## Neurospora crassa 5-formyltetrahydrofolate cyclo-ligase (NCU06353)

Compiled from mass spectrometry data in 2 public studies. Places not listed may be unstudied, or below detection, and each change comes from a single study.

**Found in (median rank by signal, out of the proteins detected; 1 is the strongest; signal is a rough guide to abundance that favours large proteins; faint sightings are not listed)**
• cultured cells | no. 1100 of 3600 (1 study)
• mycelium | no. 1500 of 3600 (1 study)
• conidia | no. 1700 of 3600 (1 study)